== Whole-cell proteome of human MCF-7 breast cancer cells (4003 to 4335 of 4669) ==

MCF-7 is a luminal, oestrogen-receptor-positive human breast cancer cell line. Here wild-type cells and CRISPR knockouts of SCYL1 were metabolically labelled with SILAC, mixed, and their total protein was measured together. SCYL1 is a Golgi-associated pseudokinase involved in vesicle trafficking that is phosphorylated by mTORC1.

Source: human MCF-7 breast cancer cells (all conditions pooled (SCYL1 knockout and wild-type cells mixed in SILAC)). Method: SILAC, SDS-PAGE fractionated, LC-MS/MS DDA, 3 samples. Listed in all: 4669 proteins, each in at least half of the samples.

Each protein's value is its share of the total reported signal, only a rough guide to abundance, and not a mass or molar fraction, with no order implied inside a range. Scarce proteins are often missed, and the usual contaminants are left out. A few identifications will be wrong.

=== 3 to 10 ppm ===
ABCA2 (ATP-binding cassette sub-family A member 2) [Q9BZC7]; AMPH (Amphiphysin) [P49418]; ANO10 (Anoctamin-10) [Q9NW15]; AP5Z1 (AP-5 complex subunit zeta-1) [O43299]; APPL1 (DCC-interacting protein 13-alpha) [Q9UKG1]; ARF3 (ADP-ribosylation factor 3) [P61204]; ARHGEF7 (Rho guanine nucleotide exchange factor 7) [Q14155]; ARMC6 (Armadillo repeat-containing protein 6) [Q6NXE6]; ASH2L (Set1/Ash2 histone methyltransferase complex subunit ASH2) [Q9UBL3]; ATP2B3 (Plasma membrane calcium-transporting ATPase 3) [Q16720]; ATRN (Attractin) [O75882]; B4GALT1 (Beta-1,4-galactosyltransferase 1) [P15291]; BACC1 (BPTF-associated chromatin complex component 1) [Q8IXM2]; BCL2L13 (Bcl-2-like protein 13) [Q9BXK5]; BCR (Breakpoint cluster region protein) [P11274]; BORCS5 (BLOC-1-related complex subunit 5) [Q969J3]; C1D (Nuclear nucleic acid-binding protein C1D) [Q13901]; C6orf89 (Bombesin receptor-activated protein C6orf89) [Q6UWU4]; CCDC43 (Coiled-coil domain-containing protein 43) [Q96MW1]; CD320 (CD320 antigen) [Q9NPF0]; CD99 (CD99 antigen) [P14209]; CDC16 (Cell division cycle protein 16 homolog) [Q13042]; CEMIP2 (Cell surface hyaluronidase CEMIP2) [Q9UHN6]; CENPE (Centromere-associated protein E) [Q02224]; CERS1 (Ceramide synthase 1) [P27544]; CHMP7 (Charged multivesicular body protein 7) [Q8WUX9]; CIAO3 (Cytosolic iron-sulfur assembly component 3) [Q9H6Q4].
CLK3 (Dual specificity protein kinase CLK3) [P49761]; CMSS1 (Protein CMSS1) [Q9BQ75]; CNNM3 (Metal transporter CNNM3) [Q8NE01]; CNOT10 (CCR4-NOT transcription complex subunit 10) [Q9H9A5]; CSNK1D (Casein kinase I isoform delta) [P48730]; CTNNBIP1 (Beta-catenin-interacting protein 1) [Q9NSA3]; CTU2 (Cytoplasmic tRNA 2-thiolation protein 2) [Q2VPK5]; DBN1 (Drebrin) [Q16643]; DDX31 (ATP-dependent DNA helicase DDX31) [Q9H8H2]; DNAH11 (Dynein axonemal heavy chain 11) [Q96DT5]; DNAH9 (Dynein axonemal heavy chain 9) [Q9NYC9]; DNAJC12 (DnaJ homolog subfamily C member 12) [Q9UKB3]; ELP2 (Elongator complex protein 2) [Q6IA86]; EPHA1 (Ephrin type-A receptor 1) [P21709]; EPN1 (Epsin-1) [Q9Y6I3]; ESR1 (Estrogen receptor) [P03372]; EXOC6B (Exocyst complex component 6B) [Q9Y2D4]; FAM8A1 (Protein FAM8A1) [Q9UBU6]; FARP1 (FERM, ARHGEF and pleckstrin domain-containing protein 1) [Q9Y4F1]; FASTKD5 (FAST kinase domain-containing protein 5, mitochondrial) [Q7L8L6]; FCSK (L-fucose kinase) [Q8N0W3]; FIBP (Acidic fibroblast growth factor intracellular-binding protein) [O43427]; FNBP1L (Formin-binding protein 1-like) [Q5T0N5]; GALC (Galactocerebrosidase) [P54803]; GALNT1 (Polypeptide N-acetylgalactosaminyltransferase 1) [Q10472]; GMIP (GEM-interacting protein) [Q9P107]; GOLIM4 (Golgi integral membrane protein 4) [O00461].
GPATCH4 (G patch domain-containing protein 4) [Q5T3I0]; GPN1 (GPN-loop GTPase 1) [Q9HCN4]; GRIPAP1 (GRIP1-associated protein 1) [Q4V328]; GSK3A (Glycogen synthase kinase-3 alpha) [P49840]; GSK3B (Glycogen synthase kinase-3 beta) [P49841]; GTPBP10 (GTP-binding protein 10) [A4D1E9]; GTPBP3 (5-taurinomethyluridine-[tRNA] synthase subunit GTPB3, mitochondrial) [Q969Y2]; GYG1 (Glycogenin-1) [P46976]; HEATR3 (HEAT repeat-containing protein 3) [Q7Z4Q2]; HIF1AN (Hypoxia-inducible factor 1-alpha inhibitor) [Q9NWT6]; HMGA1 (High mobility group protein HMG-I/HMG-Y) [P17096]; IFI35 (Interferon-induced 35 kDa protein) [P80217]; IFT20 (Intraflagellar transport protein 20 homolog) [Q8IY31]; IK (Protein Red) [Q13123]; IMPA1 (Inositol monophosphatase 1) [P29218]; INTS9 (Integrator complex subunit 9) [Q9NV88]; IPO13 (Importin-13) [O94829]; ITM2B (Integral membrane protein 2B) [Q9Y287]; KRI1 (Protein KRI1 homolog) [Q8N9T8]; MAP3K4 (Mitogen-activated protein kinase kinase kinase 4) [Q9Y6R4]; MED21 (Mediator of RNA polymerase II transcription subunit 21) [Q13503]; MED4 (Mediator of RNA polymerase II transcription subunit 4) [Q9NPJ6]; MFSD5 (Molybdate-anion transporter) [Q6N075]; MOCS2 (Molybdopterin synthase catalytic subunit) [O96007]; MOSPD2 (Motile sperm domain-containing protein 2) [Q8NHP6]; MRM3 (rRNA methyltransferase 3, mitochondrial) [Q9HC36]; MYO18A (Unconventional myosin-XVIIIa) [Q92614].
MYO19 (Unconventional myosin-XIX) [Q96H55]; NEDD4 (E3 ubiquitin-protein ligase NEDD4) [P46934]; NFKB1 (Nuclear factor NF-kappa-B p105 subunit) [P19838]; NKIRAS2 (NF-kappa-B inhibitor-interacting Ras-like protein 2) [Q9NYR9]; NKRF (NF-kappa-B-repressing factor) [O15226]; NMES1 (Normal mucosa of esophagus-specific gene 1 protein) [Q9C002]; NOL10 (Nucleolar protein 10) [Q9BSC4]; NOL11 (Nucleolar protein 11) [Q9H8H0]; NOL9 (Polynucleotide 5'-hydroxyl-kinase NOL9) [Q5SY16]; NUP58 (Nucleoporin p58/p45) [Q9BVL2]; OTULIN (Ubiquitin thioesterase otulin) [Q96BN8]; OXLD1 (Oxidoreductase-like domain-containing protein 1) [Q5BKU9]; PARP4 (Protein mono-ADP-ribosyltransferase PARP4) [Q9UKK3]; PDE4DIP (Myomegalin) [Q5VU43]; PGM1 (Phosphoglucomutase-1) [P36871]; PIGK (GPI-anchor transamidase) [Q92643]; PIGO (GPI ethanolamine phosphate transferase 3, catalytic subunit) [Q8TEQ8]; PIP4K2A (Phosphatidylinositol 5-phosphate 4-kinase type-2 alpha) [P48426]; POLE4 (DNA polymerase epsilon subunit 4) [Q9NR33]; PPP3R1 (Calcineurin subunit B type 1) [P63098]; PRELID1 (PRELI domain-containing protein 1, mitochondrial) [Q9Y255]; PRMT9 (Protein arginine N-methyltransferase 9) [Q6P2P2]; PUM2 (Pumilio homolog 2) [Q8TB72]; RAB4A (Ras-related protein Rab-4A) [P20338]; RALGAPA2 (Ral GTPase-activating protein subunit alpha-2) [Q2PPJ7]; REEP3 (Receptor expression-enhancing protein 3) [Q6NUK4]; RETREG2 (Reticulophagy regulator 2) [Q8NC44].
RFX1 (MHC class II regulatory factor RFX1) [P22670]; RIPK1 (Receptor-interacting serine/threonine-protein kinase 1) [Q13546]; RPS19BP1 (Active regulator of SIRT1) [Q86WX3]; RPTOR (Regulatory-associated protein of mTOR) [Q8N122]; RRN3 (RNA polymerase I-specific transcription initiation factor RRN3) [Q9NYV6]; RRP8 (Ribosomal RNA-processing protein 8) [O43159]; SCAF4 (SR-related and CTD-associated factor 4) [O95104]; SEC22A (Vesicle-trafficking protein SEC22a) [Q96IW7]; SEMA4C (Semaphorin-4C) [Q9C0C4]; SGF29 (SAGA-associated factor 29) [Q96ES7]; SHCBP1 (SHC SH2 domain-binding protein 1) [Q8NEM2]; SIRT3 (NAD-dependent protein deacetylase sirtuin-3, mitochondrial) [Q9NTG7]; SLC12A9 (Solute carrier family 12 member 9) [Q9BXP2]; SLC25A20 (Mitochondrial carnitine/acylcarnitine carrier protein) [O43772]; SLC35B1 (Solute carrier family 35 member B1) [P78383]; SNX8 (Sorting nexin-8) [Q9Y5X2]; SS18L2 (SS18-like protein 2) [Q9UHA2]; STRN4 (Striatin-4) [Q9NRL3]; STX8 (Syntaxin-8) [Q9UNK0]; TARS3 (Threonine--tRNA ligase 2, cytoplasmic) [A2RTX5]; THAP11 (THAP domain-containing protein 11) [Q96EK4]; TIA1 (Cytotoxic granule associated RNA binding protein TIA1) [P31483]; TLE5 (TLE family member 5) [Q08117]; TMEM222 (Transmembrane protein 222) [Q9H0R3]; TMT1A (Thiol S-methyltransferase TMT1A) [Q9H8H3]; TOM1L2 (TOM1-like protein 2) [Q6ZVM7]; TONSL (Tonsoku-like protein) [Q96HA7].
TP53BP2 (Apoptosis-stimulating of p53 protein 2) [Q13625]; TRA2B (Transformer-2 protein homolog beta) [P62995]; TRIM59 (Tripartite motif-containing protein 59) [Q8IWR1]; TRMT61A (tRNA (adenine(58)-N(1))-methyltransferase catalytic subunit TRMT61A) [Q96FX7]; TYK2 (Non-receptor tyrosine-protein kinase TYK2) [P29597]; TYMS (Thymidylate synthase) [P04818]; UBE2L6 (Ubiquitin/ISG15-conjugating enzyme E2 L6) [O14933]; UGCG (Ceramide glucosyltransferase) [Q16739]; USP3 (Ubiquitin carboxyl-terminal hydrolase 3) [Q9Y6I4]; UXS1 (UDP-glucuronic acid decarboxylase 1) [Q8NBZ7]; VPS37B (Vacuolar protein sorting-associated protein 37B) [Q9H9H4]; VPS41 (Vacuolar protein sorting-associated protein 41 homolog) [P49754]; WARS2 (Tryptophan--tRNA ligase, mitochondrial) [Q9UGM6]; WDR26 (WD repeat-containing protein 26) [Q9H7D7]; XRCC1 (DNA repair protein XRCC1) [P18887]; ZNF816/ZNF860 (Zinc finger protein 816) [Q0VGE8].

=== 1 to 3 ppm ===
AAK1 (AP2-associated protein kinase 1) [Q2M2I8]; ABCB7 (Iron-sulfur clusters transporter ABCB7, mitochondrial) [O75027]; ACSF2 (Medium-chain acyl-CoA ligase ACSF2, mitochondrial) [Q96CM8]; ACSS2 (Acetyl-coenzyme A synthetase, cytoplasmic) [Q9NR19]; AFF4 (AF4/FMR2 family member 4) [Q9UHB7]; AKAP8 (A-kinase anchor protein 8) [O43823]; ALG10B/ALG10 (Dol-P-Glc:Glc(2)Man(9)GlcNAc(2)-PP-Dol alpha-1,2-glucosyltransferase) [Q5I7T1]; AMD1 (S-adenosylmethionine decarboxylase proenzyme) [P17707]; AP4E1 (AP-4 complex subunit epsilon-1) [Q9UPM8]; APPL2 (DCC-interacting protein 13-beta) [Q8NEU8]; ARHGEF10 (Rho guanine nucleotide exchange factor 10) [O15013]; ARHGEF2 (Rho guanine nucleotide exchange factor 2) [Q92974]; ATG4B (Cysteine protease ATG4B) [Q9Y4P1]; BCKDHB (2-oxoisovalerate dehydrogenase subunit beta, mitochondrial) [P21953]; BLTP2 (Bridge-like lipid transfer protein family member 2) [Q14667].
BRAP (BRCA1-associated protein) [Q7Z569]; C15orf61 (Uncharacterized protein C15orf61) [A6NNL5]; CACUL1 (CDK2-associated and cullin domain-containing protein 1) [Q86Y37]; CASP8 (Caspase-8) [Q14790]; CCDC167 (Coiled-coil domain-containing protein 167) [Q9P0B6]; CCNH (Cyclin-H) [P51946]; CCNT1 (Cyclin-T1) [O60563]; CCPG1 (Cell cycle progression protein 1) [Q9ULG6]; CELSR1 (Cadherin EGF LAG seven-pass G-type receptor 1) [Q9NYQ6]; CHAC2 (Glutathione-specific gamma-glutamylcyclotransferase 2) [Q8WUX2]; CHCHD6 (MICOS complex subunit MIC25) [Q9BRQ6]; CHPF (Chondroitin sulfate synthase 2) [Q8IZ52]; CHUK (Inhibitor of nuclear factor kappa-B kinase subunit alpha) [O15111]; CLCN4/CLCN5/CLCN3 (H(+)/Cl(-) exchange transporter 4) [P51793]; CLSTN1 (Calsyntenin-1) [O94985].
CLU (Clusterin) [P10909]; CNN2 (Calponin-2) [Q99439]; CNPY3 (Protein canopy homolog 3) [Q9BT09]; COA1 (Cytochrome c oxidase assembly factor 1 homolog) [Q9GZY4]; COQ8A (Atypical kinase COQ8A, mitochondrial) [Q8NI60]; COX7B (Cytochrome c oxidase subunit 7B, mitochondrial) [P24311]; COX8A (Cytochrome c oxidase subunit 8A, mitochondrial) [P10176]; CPE (Carboxypeptidase E) [P16870]; CRADD (Death domain-containing protein CRADD) [P78560]; CYP20A1 (Cytochrome P450 20A1) [Q6UW02]; DCTN5 (Dynactin subunit 5) [Q9BTE1]; DDX59 (Probable ATP-dependent RNA helicase DDX59) [Q5T1V6]; DENND4C (DENN domain-containing protein 4C) [Q5VZ89]; DIAPH3 (Protein diaphanous homolog 3) [Q9NSV4]; DNAJB6 (DnaJ homolog subfamily B member 6) [O75190].
DNTTIP1 (Deoxynucleotidyltransferase terminal-interacting protein 1) [Q9H147]; DPAGT1 (UDP-N-acetylglucosamine--dolichyl-phosphate N-acetylglucosaminephosphotransferase) [Q9H3H5]; DPEP1 (Dipeptidase 1) [P16444]; DPF2 (Zinc finger protein ubi-d4) [Q92785]; DPY19L1 (Protein C-mannosyl-transferase DPY19L1) [Q2PZI1]; DUSP12 (Dual specificity protein phosphatase 12) [Q9UNI6]; EDRF1 (Erythroid differentiation-related factor 1) [Q3B7T1]; EED (Polycomb protein EED) [O75530]; EEFSEC (Selenocysteine-specific elongation factor) [P57772]; EHBP1L1 (EH domain-binding protein 1-like protein 1) [Q8N3D4]; ERCC6L (DNA excision repair protein ERCC-6-like) [Q2NKX8]; FAM120C (Constitutive coactivator of PPAR-gamma-like protein 2) [Q9NX05]; FBXL18 (F-box/LRR-repeat protein 18) [Q96ME1]; FCHO2 (F-BAR domain only protein 2) [Q0JRZ9]; FLOT1 (Flotillin-1) [O75955].
FNTA (Protein farnesyltransferase/geranylgeranyltransferase type-1 subunit alpha) [P49354]; FOXP1 (Forkhead box protein P1) [Q9H334]; FRMPD4 (FERM and PDZ domain-containing protein 4) [Q14CM0]; GAL (Galanin peptides) [P22466]; GALNS (N-acetylgalactosamine-6-sulfatase) [P34059]; GGA2 (ADP-ribosylation factor-binding protein GGA2) [Q9UJY4]; GLIPR2 (Golgi-associated plant pathogenesis-related protein 1) [Q9H4G4]; GPATCH8 (G patch domain-containing protein 8) [Q9UKJ3]; GPRC5C (G-protein coupled receptor family C group 5 member C) [Q9NQ84]; HEMK2 (Methyltransferase HEMK2) [Q9Y5N5]; HMGCR (3-hydroxy-3-methylglutaryl-coenzyme A reductase) [P04035]; HSD17B7 (3-keto-steroid reductase/17-beta-hydroxysteroid dehydrogenase 7) [P56937]; IBA57 (Iron-sulfur cluster assembly factor IBA57, mitochondrial) [Q5T440]; IKBKB (Inhibitor of nuclear factor kappa-B kinase subunit beta) [O14920]; IQSEC1/IQSEC2 (IQ motif and SEC7 domain-containing protein 1) [Q6DN90].
ITGA6 (Integrin alpha-6) [P23229]; ITSN2 (Intersectin-2) [Q9NZM3]; JMJD6 (Bifunctional arginine demethylase and lysyl-hydroxylase JMJD6) [Q6NYC1]; KDELR1 (ER lumen protein-retaining receptor 1) [P24390]; KIF20B (Kinesin-like protein KIF20B) [Q96Q89]; KIF5C (Kinesin heavy chain isoform 5C) [O60282]; KLHL22 (Kelch-like protein 22) [Q53GT1]; LANCL2 (LanC-like protein 2) [Q9NS86]; LIMD1 (LIM domain-containing protein 1) [Q9UGP4]; LRRC57 (Leucine-rich repeat-containing protein 57) [Q8N9N7]; LSR (Lipolysis-stimulated lipoprotein receptor) [Q86X29]; MARK3 (MAP/microtubule affinity-regulating kinase 3) [P27448]; MED13L (Mediator of RNA polymerase II transcription subunit 13-like) [Q71F56]; MED25 (Mediator of RNA polymerase II transcription subunit 25) [Q71SY5]; MED29 (Mediator of RNA polymerase II transcription subunit 29) [Q9NX70].
METTL15 (12S rRNA N(4)-cytidine methyltransferase METTL15) [A6NJ78]; MIDEAS (Mitotic deacetylase-associated SANT domain protein) [Q6PJG2]; MINPP1 (Multiple inositol polyphosphate phosphatase 1) [Q9UNW1]; MLYCD (Malonyl-CoA decarboxylase, mitochondrial) [O95822]; MMS22L (Protein MMS22-like) [Q6ZRQ5]; MORC3 (MORC family CW-type zinc finger protein 3) [Q14149]; MPZL2 (Myelin protein zero-like protein 2) [O60487]; MTARC2 (Mitochondrial amidoxime reducing component 2) [Q969Z3]; MTFR1 (Mitochondrial fission regulator 1) [Q15390]; MTMR1 (Phosphatidylinositol-3-phosphate phosphatase MTMR1) [Q13613]; MYD88 (Myeloid differentiation primary response protein MyD88) [Q99836]; MYO1E (Unconventional myosin-Ie) [Q12965]; NCOA3 (Nuclear receptor coactivator 3) [Q9Y6Q9]; NDUFAF6 (NADH dehydrogenase (ubiquinone) complex I, assembly factor 6) [Q330K2]; NDUFAF8 (NADH dehydrogenase [ubiquinone] 1 alpha subcomplex assembly factor 8) [A1L188].
NEO1 (Neogenin) [Q92859]; NEU1 (Sialidase-1) [Q99519]; NFATC2IP (NFATC2-interacting protein) [Q8NCF5]; NIFK (MKI67 FHA domain-interacting nucleolar phosphoprotein) [Q9BYG3]; NOC3L (Nucleolar complex protein 3 homolog) [Q8WTT2]; NTAQ1 (Protein N-terminal glutamine amidohydrolase) [Q96HA8]; NUMB (Protein numb homolog) [P49757]; OCLN (Occludin) [Q16625]; ORC4 (Origin recognition complex subunit 4) [O43929]; OXNAD1 (Oxidoreductase NAD-binding domain-containing protein 1) [Q96HP4]; PALLD (Palladin) [Q8WX93]; PATL1 (Protein PAT1 homolog 1) [Q86TB9]; PDPK1/PDPK2P (3-phosphoinositide-dependent protein kinase 1) [O15530]; PHKA1 (Phosphorylase b kinase regulatory subunit alpha, skeletal muscle isoform) [P46020]; PI4K2B (Phosphatidylinositol 4-kinase type 2-beta) [Q8TCG2].
PIGQ (Phosphatidylinositol N-acetylglucosaminyltransferase subunit Q) [Q9BRB3]; PMS2 (Mismatch repair endonuclease PMS2) [P54278]; PNKD (Probable thioesterase PNKD) [Q8N490]; POLD3 (DNA polymerase delta subunit 3) [Q15054]; POLR2C (DNA-directed RNA polymerase II subunit RPB3) [P19387]; PPWD1 (Peptidylprolyl isomerase domain and WD repeat-containing protein 1) [Q96BP3]; PRADC1 (Protease-associated domain-containing protein 1) [Q9BSG0]; PRC1 (Protein regulator of cytokinesis 1) [O43663]; PRPF39 (Pre-mRNA-processing factor 39) [Q86UA1]; PTPN2 (Tyrosine-protein phosphatase non-receptor type 2) [P17706]; PTPRS (Receptor-type tyrosine-protein phosphatase S) [Q13332]; RAB2B (Ras-related protein Rab-2B) [Q8WUD1]; RAI14 (Ankycorbin) [Q9P0K7]; RANBP10 (Ran-binding protein 10) [Q6VN20]; RANBP6 (Ran-binding protein 6) [O60518].
RANBP9 (Ran-binding protein 9) [Q96S59]; RBM15 (RNA-binding protein 15) [Q96T37]; RCL1 (RNA 3'-terminal phosphate cyclase-like protein) [Q9Y2P8]; RET (Proto-oncogene tyrosine-protein kinase receptor Ret) [P07949]; RHOT1 (Mitochondrial Rho GTPase 1) [Q8IXI2]; RIMOC1 (RAB7A-interacting MON1-CCZ1 complex subunit 1) [A6NDU8]; RIOK2 (Serine/threonine-protein kinase RIO2) [Q9BVS4]; RNASEH2B (Ribonuclease H2 subunit B) [Q5TBB1]; RPAP1 (RNA polymerase II-associated protein 1) [Q9BWH6]; RPL37 (Large ribosomal subunit protein eL37) [P61927]; RPP25 (Ribonuclease P protein subunit p25) [Q9BUL9]; RRP7A (Ribosomal RNA-processing protein 7 homolog A) [Q9Y3A4]; RXRA/RXRG (Retinoic acid receptor RXR-alpha) [P19793]; SEC14L1 (SEC14-like protein 1) [Q92503]; SERPINA3 (Alpha-1-antichymotrypsin) [P01011].
SIN3B (Paired amphipathic helix protein Sin3b) [O75182]; SLC12A7 (Solute carrier family 12 member 7) [Q9Y666]; SLC19A1 (Reduced folate transporter) [P41440]; SLC19A2 (Thiamine transporter 1) [O60779]; SLC38A10 (Solute carrier family 38 member 10) [Q9HBR0]; SMARCA2 (SWI/SNF-related matrix-associated actin-dependent regulator of chromatin subfamily A member 2) [P51531]; SMARCE1 (SWI/SNF-related matrix-associated actin-dependent regulator of chromatin subfamily E member 1) [Q969G3]; SNX14 (Sorting nexin-14) [Q9Y5W7]; SOS1 (Son of sevenless homolog 1) [Q07889]; STX18 (Syntaxin-18) [Q9P2W9]; STXBP5 (Syntaxin-binding protein 5) [Q5T5C0]; TAF10 (Transcription initiation factor TFIID subunit 10) [Q12962]; TDRKH (Tudor and KH domain-containing protein) [Q9Y2W6]; TLR9 (Toll-like receptor 9) [Q9NR96]; TMEM201 (Transmembrane protein 201) [Q5SNT2].
TMEM59 (Transmembrane protein 59) [Q9BXS4]; TRAPPC11 (Trafficking protein particle complex subunit 11) [Q7Z392]; TRIM26 (Tripartite motif-containing protein 26) [Q12899]; TRIP4 (Activating signal cointegrator 1) [Q15650]; TRMT2A (tRNA (uracil-5-)-methyltransferase homolog A) [Q8IZ69]; UACA (Uveal autoantigen with coiled-coil domains and ankyrin repeats) [Q9BZF9]; UBR7 (Putative E3 ubiquitin-protein ligase UBR7) [Q8N806]; UFSP2 (Ufm1-specific protease 2) [Q9NUQ7]; USP48 (Ubiquitin carboxyl-terminal hydrolase 48) [Q86UV5]; WDFY3 (WD repeat and FYVE domain-containing protein 3) [Q8IZQ1]; WDR44 (WD repeat-containing protein 44) [Q5JSH3]; WIZ (Protein Wiz) [O95785]; YAP1 (Transcriptional coactivator YAP1) [P46937]; YPEL5 (Protein yippee-like 5) [P62699]; ZC3H7A (Zinc finger CCCH domain-containing protein 7A) [Q8IWR0].
ZNF316 (Zinc finger protein 316) [A6NFI3]; ZNF385A (Zinc finger protein 385A) [Q96PM9].